Protein abundance in human OCI leukemia cells with a control sgRNA after 4 h of vehicle [1-329 of 2636]

Cells of an OCI-series human leukemia line carrying a scrambled, non-targeting CRISPR guide RNA were exposed to DMSO vehicle for 4 hours, and their whole-cell proteome was measured by label-free mass spectrometry. These are the short-exposure controls in a study of PRLX-93936 and BMS-214662, clinically tested compounds (BMS-214662 was developed as a farnesyltransferase inhibitor) that the study shows are molecular glues that redirect the E3 ubiquitin ligase TRIM21 to degrade nucleoporins.

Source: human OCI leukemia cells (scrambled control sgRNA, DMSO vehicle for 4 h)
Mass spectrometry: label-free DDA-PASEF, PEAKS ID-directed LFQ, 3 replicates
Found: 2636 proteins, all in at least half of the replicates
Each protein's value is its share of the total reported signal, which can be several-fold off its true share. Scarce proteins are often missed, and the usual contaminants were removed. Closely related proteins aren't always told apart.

H2BC15: 44000 ppm; ENO1: 21000 ppm; HSPD1: 20000 ppm; GAPDH: 17000 ppm; MSN: 15000 ppm; HNRNPA2B1: 13000 ppm; P4HB: 11000 ppm; EEF1A1: 11000 ppm.
GPI: 10000 ppm; EEF2: 9700 ppm; HSPA8: 9300 ppm; HSP90AB1: 9000 ppm; ALDOA: 8900 ppm; H4C1: 8700 ppm; PKM: 8400 ppm; MYH9: 7900 ppm.
PGK1: 6900 ppm; HSPE1: 6400 ppm; HSPA9: 6400 ppm; CORO1A: 6300 ppm; TKT: 6200 ppm; NPM1: 6100 ppm; GLO1: 6000 ppm; HNRNPA3: 5900 ppm.
STMN1: 5500 ppm; PPIA: 5200 ppm; HSP90AA1: 4800 ppm; CCT4: 4800 ppm; RPS19: 4700 ppm; NCL: 4600 ppm; PDIA3: 4500 ppm; RPL5: 4400 ppm.
HNRNPU: 4300 ppm; RPL13: 4200 ppm; VCP: 4200 ppm; SERBP1: 4000 ppm; HMGB1: 4000 ppm; HSPA5: 4000 ppm; LRPPRC: 3700 ppm; LDHA: 3700 ppm.
CCT8: 3600 ppm; LDHB: 3500 ppm; TAGLN2: 3500 ppm; PFN1: 3400 ppm; CFL1: 3400 ppm; RPS12: 3400 ppm; CAPG: 3300 ppm; FLNA: 3300 ppm.
HNRNPA1: 3300 ppm; MDH2: 3200 ppm; H1-5: 3200 ppm; CCT6A: 3200 ppm; HMGB1P1: 3200 ppm; TMSB4X: 3200 ppm; ANXA6: 3100 ppm; RPS7: 3100 ppm.
FABP5: 3000 ppm; RPL3: 3000 ppm; RPL4: 2900 ppm; RPS16: 2800 ppm; RPL7A: 2800 ppm; CCT5: 2800 ppm; RPL22: 2700 ppm; PPIB: 2700 ppm.
STIP1: 2700 ppm; RPL7: 2700 ppm; HSP90B1: 2700 ppm; CAP1: 2700 ppm; RPS9: 2700 ppm; RPS3A: 2700 ppm; RPS28: 2600 ppm; NME2: 2500 ppm.
RPL11: 2500 ppm; LCP1: 2500 ppm; CTSD: 2400 ppm; RPS18: 2400 ppm; HNRNPDL: 2400 ppm; RPLP2: 2300 ppm; HADHA: 2300 ppm; NOLC1: 2300 ppm.
RPL10: 2300 ppm; RPL35A: 2300 ppm; CCT2: 2300 ppm; AK2: 2300 ppm; FKBP5: 2300 ppm; TPI1: 2300 ppm; CACYBP: 2300 ppm; RPL10A: 2200 ppm.
CALR: 2200 ppm; RPL6: 2200 ppm; S100A4: 2100 ppm; ARHGDIB: 2100 ppm; RPL8: 2100 ppm; NONO: 2100 ppm; HMGB2: 2100 ppm; CCT3: 2000 ppm.
HNRNPK: 2000 ppm; PGAM1: 2000 ppm; HSPA2: 2000 ppm; RPL32: 2000 ppm; MKI67: 2000 ppm; YWHAZ: 1900 ppm; CLIC1: 1900 ppm; EIF2A: 1900 ppm.
RPS4X: 1900 ppm; PARP1: 1900 ppm; RPS13: 1900 ppm; RPL13A: 1900 ppm; GDI2: 1900 ppm; RPS2: 1900 ppm; TXN: 1900 ppm; RPS20: 1800 ppm.
S100A11: 1800 ppm; TCP1: 1800 ppm; ATIC: 1800 ppm; RPL14: 1800 ppm; UBA1: 1800 ppm; RHOA: 1800 ppm; PA2G4: 1800 ppm; ATP5F1A: 1700 ppm.
RPS3: 1700 ppm; RPS25: 1700 ppm; PDIA6: 1700 ppm; HNRNPL: 1700 ppm; RANBP1: 1700 ppm; ACTG1: 1600 ppm; RPS6: 1600 ppm; HNRNPA1L3: 1600 ppm.
EFHD2: 1600 ppm; SND1: 1600 ppm; PTGES3: 1600 ppm; DHX9: 1600 ppm; RPS29: 1600 ppm; RPL23A: 1600 ppm; MCM3: 1500 ppm; IMPDH2: 1500 ppm.
RPL19: 1500 ppm; PSMD11: 1500 ppm; H2AZ2: 1500 ppm; FKBP1A: 1500 ppm; PAICS: 1500 ppm; H1-4: 1500 ppm; PCNA: 1400 ppm; TPR: 1400 ppm.
PGAM2: 1400 ppm; RPN1: 1400 ppm; GSTP1: 1400 ppm; RPS8: 1400 ppm; H1-2: 1400 ppm; EZR: 1400 ppm; EPRS1: 1400 ppm; MNDA: 1400 ppm.
ACTB: 1400 ppm; PTBP1: 1400 ppm; SFPQ: 1300 ppm; RPS4Y2: 1300 ppm; SH3BGRL3: 1300 ppm; SRP14: 1300 ppm; HMGN1: 1300 ppm; SUB1: 1300 ppm.
XRCC6: 1300 ppm; OLA1: 1300 ppm; EIF5A: 1300 ppm; SYNCRIP: 1300 ppm; SSB: 1300 ppm; TLN1: 1300 ppm; TRIM28: 1300 ppm; PHGDH: 1300 ppm.
EEF1B2: 1200 ppm; HNRNPM: 1200 ppm; MCM6: 1200 ppm; GART: 1200 ppm; RALY: 1200 ppm; FASN: 1200 ppm; KHSRP: 1200 ppm; EIF5A2: 1200 ppm.
MCM4: 1200 ppm; SF3B1: 1200 ppm; RPS14: 1200 ppm; RPS21: 1200 ppm; ECH1: 1200 ppm; NACA: 1200 ppm; RAN: 1200 ppm; ERH: 1200 ppm.
TUFM: 1200 ppm; HYOU1: 1200 ppm; PABPC1: 1200 ppm; RBMX: 1200 ppm; CES1: 1200 ppm; HNRNPF: 1200 ppm; RPL34: 1200 ppm; IDH2: 1100 ppm.
PRKDC: 1100 ppm; MATR3: 1100 ppm; RPS15A: 1100 ppm; EIF4A1: 1100 ppm; NME1: 1100 ppm; RPL18A: 1100 ppm; HSPH1: 1100 ppm; LRPAP1: 1100 ppm.
PSMA6: 1100 ppm; TOP2A: 1100 ppm; RPLP0: 1100 ppm; RPS11: 1100 ppm; XRCC5: 1100 ppm; TUBB: 1100 ppm; RPSA: 1100 ppm; RPS27A: 1100 ppm.
TALDO1: 1100 ppm; LMNB1: 1100 ppm; ACTR3: 1100 ppm; CFL2: 1100 ppm; RPL27A: 1100 ppm; RPL37A: 1100 ppm; MTHFD1: 1100 ppm; HSPA6: 1100 ppm.
PLEC: 1000 ppm; ACTL8: 1000 ppm; SET: 1000 ppm; RPS17: 1000 ppm; RPL24: 1000 ppm; BCLAF1: 1000 ppm; PRDX1: 1000 ppm; RPL30: 1000 ppm.
RPL38: 1000 ppm; PRDX3: 1000 ppm; HNRNPD: 1000 ppm; ARPC1B: 1000 ppm; LRRC59: 1000 ppm; PDCD6IP: 1000 ppm; ATP5F1B: 1000 ppm; SNRPD2: 990 ppm.
YWHAQ: 990 ppm; DNAJC8: 980 ppm; UBE2I: 970 ppm; YWHAE: 970 ppm; HSPA1A: 960 ppm; RCC2: 950 ppm; KPNB1: 950 ppm; RPS15: 950 ppm.
SMC3: 940 ppm; ANXA2: 940 ppm; ARPC5: 930 ppm; YARS1: 930 ppm; ACLY: 930 ppm; HNRNPR: 920 ppm; FKBP4: 920 ppm; MDH1: 920 ppm.
RPLP0P6: 910 ppm; MAT2A: 900 ppm; RPS5: 900 ppm; NFS1: 900 ppm; RPS24: 890 ppm; TRMT10C: 890 ppm; HNRNPA0: 880 ppm; AHCY: 880 ppm.
IQGAP1: 860 ppm; SLC25A5: 850 ppm; TPD52L2: 840 ppm; RPL10L: 840 ppm; RPL28: 840 ppm; DPYSL2: 830 ppm; TPX2: 830 ppm; GSTO1: 830 ppm.
PABPC3: 820 ppm; LAMP1: 810 ppm; MAP4: 810 ppm; MIF: 810 ppm; TXNDC5: 800 ppm; UBC: 800 ppm; ATP5PO: 800 ppm; ST13: 800 ppm.
PPP1CC: 800 ppm; CTSG: 790 ppm; SNRPD3: 790 ppm; PRPF19: 790 ppm; MACROH2A1: 790 ppm; DDX21: 790 ppm; TPM4: 780 ppm; CLTC: 770 ppm.
LMNA: 760 ppm; ABRACL: 760 ppm; U2AF2: 760 ppm; BCAP31: 750 ppm; ANXA2P2: 750 ppm; DDX5: 750 ppm; LUC7L2: 740 ppm; RPL17: 740 ppm.
COX5B: 740 ppm; CAPZA1: 740 ppm; RPS23: 730 ppm; WDR1: 730 ppm; DDB1: 720 ppm; BANF1: 720 ppm; EIF3C: 720 ppm; HNRNPUL2: 720 ppm.
NHERF1: 720 ppm; HNRNPC: 720 ppm; PPP1CA: 710 ppm; HMGN2: 700 ppm; PDCD5: 700 ppm; HP1BP3: 700 ppm; FKBP1B: 700 ppm; MCM2: 690 ppm.
EIF3CL: 690 ppm; ARPC4: 690 ppm; PDIA4: 690 ppm; APEX1: 690 ppm; EIF4G1: 690 ppm; ARHGDIA: 680 ppm; RPL18: 680 ppm; DUT: 680 ppm.
PSMC2: 670 ppm; PRDX5: 670 ppm; BAZ1B: 670 ppm; TMSB10: 670 ppm; SNRNP200: 670 ppm; ACTN4: 660 ppm; PGD: 660 ppm; CNBP: 660 ppm.
RPL15: 650 ppm; VCL: 650 ppm; CAT: 650 ppm; TOP1: 650 ppm; SETSIP: 650 ppm; RANGAP1: 650 ppm; HSP90AA2P: 650 ppm, seen in 2 of 3; EIF4A3: 650 ppm.
IDH1: 640 ppm.

A core histone, H2B, tops the list, followed by glycolytic enzymes (ENO1, GAPDH, ALDOA, PKM, PGK1), chaperones and translation elongation factors, a typical profile for a proliferating cell line. Coronin-1A, an actin regulator found mainly in blood cells, ranks among the twenty-five most abundant proteins.